# Macaca mulatta RARS1 (Arginine--tRNA ligase, cytoplasmic) [F7ED88]

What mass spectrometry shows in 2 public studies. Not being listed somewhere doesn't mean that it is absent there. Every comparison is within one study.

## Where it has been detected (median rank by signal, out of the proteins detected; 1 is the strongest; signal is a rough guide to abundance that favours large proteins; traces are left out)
stomach: no. 880 of 6600 (1 study)
adrenal gland: no. 950 of 7100 (1 study)
pancreas: no. 860 of 5300 (1 study)
pituitary gland: no. 1300 of 7200 (1 study)
spleen: no. 1300 of 6400 (1 study)
duodenum: no. 1200 of 5900 (1 study)
cecum: no. 1300 of 6500 (1 study)
skin of back: no. 1200 of 5300 (1 study)
thyroid gland: no. 1200 of 5000 (1 study)
kidney: no. 1400 of 5900 (1 study)
liver: no. 1200 of 4900 (1 study)
thymus: no. 1500 of 6800 (1 study)
ileocecum: no. 1500 of 5300 (1 study)
fallopian tube: no. 1600 of 6400 (1 study)
skeletal muscle: no. 960 of 2000 (1 study)
frontal pole: no. 1800 of 6000 (1 study)
seminal plasma: no. 940 of 1600 (1 study)
lung: no. 1900 of 6200 (1 study)
uterus: no. 1600 of 4800 (1 study)
hippocampus: no. 1900 of 5800 (1 study)
hypothalamus: no. 1900 of 6100 (1 study)
supramarginal gyrus: no. 2000 of 6200 (1 study)
carotid artery: no. 1900 of 4500 (1 study)
aortic arch: no. 2000 of 4800 (1 study)
facial skin: no. 1700 of 3400 (1 study)
superior temporal gyrus: no. 2200 of 6000 (1 study)
heart: no. 1800 of 3300 (1 study)
ovary: no. 2200 of 4400 (1 study)
femoral artery: no. 2300 of 3500 (1 study)
femoral vein: no. 2300 of 3300 (1 study)